Title: BT_1542 – Putative pyridine nucleotide-disulfide oxidoreductase, Bacteroides thetaiotaomicron [Q8A7I2]

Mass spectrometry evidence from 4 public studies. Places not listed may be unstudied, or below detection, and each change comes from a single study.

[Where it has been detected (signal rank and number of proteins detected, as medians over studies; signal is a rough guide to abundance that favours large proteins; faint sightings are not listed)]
* cultured cells (Bacteroides thetaiotaomicron with Agathobacter rectalis)	#510 of 2000 (1 study)
* cultured cells	#560 of 1900 (4 studies, 170 to 940)

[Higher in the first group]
* BT1221 (G6PDH) deletion vs wild type — whole cells of Bacteroides thetaiotaomicron VPI-5482 — 9x (n=6)
* rokA (glucokinase) deletion vs wild type — whole cells of Bacteroides thetaiotaomicron VPI-5482 — 7.6x (n=5)
* rokA deletion in ppGpp0 background vs ppGpp0 alone — whole cells of Bacteroides thetaiotaomicron VPI-5482 — 3.6x (n=6)

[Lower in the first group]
* ppGpp0 in rokA deletion vs rokA deletion alone — whole cells of Bacteroides thetaiotaomicron VPI-5482 — 1.8x (n=5)